# st13 Hsc70-interacting protein in Danio rerio

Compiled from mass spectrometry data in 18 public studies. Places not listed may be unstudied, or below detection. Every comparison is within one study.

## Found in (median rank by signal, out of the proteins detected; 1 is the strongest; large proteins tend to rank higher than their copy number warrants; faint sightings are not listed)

• liver | no. 460 of 5200 (1 study)
• embryo | no. 320 of 1500 (3 studies, 190 to 890)
• sperm | no. 590 of 4700 (1 study)
• testis | no. 310 of 1100 (1 study)
• eye | no. 380 of 1700 (2 studies, 380 to 390)
• endothelial cells | no. 510 of 2000 (1 study)
• atrium | no. 860 of 5300 (1 study)
• gut | no. 260 of 480 (1 study)
• ventricle | no. 930 of 5000 (1 study)
• medulla oblongata | no. 370 of 580 (1 study)
• larva | no. 580 of 1300 (1 study)
• larval trunk | no. 1300 of 5700 (1 study)
• telencephalon | no. 480 of 700 (1 study)
• heart atrium | no. 540 of 830 (1 study)
• PAC2 cells | no. 1700 of 6400 (1 study)
• gastrointestinal tract | no. 1000 of 1700 (1 study)

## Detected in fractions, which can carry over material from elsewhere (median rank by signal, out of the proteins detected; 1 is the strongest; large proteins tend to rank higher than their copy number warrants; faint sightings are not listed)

• lens, cortex | no. 220 of 1600 (1 study)
• lens, nucleus | no. 270 of 1500 (1 study)

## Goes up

• zebrafish PAC2 embryonic cell line cultured cells | day 28 (late stationary phase) vs day 4 (early exponential phase) | 2-fold (n=3)